## ACTA2 Actin alpha 2, smooth muscle, Equus caballus

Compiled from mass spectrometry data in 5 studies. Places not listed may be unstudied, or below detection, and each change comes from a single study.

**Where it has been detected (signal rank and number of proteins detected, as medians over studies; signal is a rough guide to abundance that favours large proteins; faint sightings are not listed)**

• deep digital flexor tendon [no. 51 of 3900 (1 study)]
• common digital extensor tendon [no. 52 of 3800 (1 study)]
• superficial digital flexor tendon [no. 58 of 4600 (1 study)]
• endometrium [no. 65 of 2000 (1 study)]
• dental pulp [no. 110 of 880 (1 study)]
• synovial fluid [no. 220 of 670 (1 study)]

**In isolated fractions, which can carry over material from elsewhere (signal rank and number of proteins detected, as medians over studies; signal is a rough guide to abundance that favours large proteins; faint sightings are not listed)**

• superficial digital flexor tendon, interfascicular matrix [no. 10 of 370 (1 study)]
• superficial digital flexor tendon, fascicles [no. 14 of 230 (1 study)]